# 10Z-Nonadecenoic acid

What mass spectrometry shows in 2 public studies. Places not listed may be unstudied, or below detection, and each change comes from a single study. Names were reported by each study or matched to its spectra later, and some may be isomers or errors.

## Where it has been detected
blood serum (Homo sapiens) [1 study]
feces (Mus musculus) [1 study]
feces (Mus musculus with Limosilactobacillus reuteri) [1 study]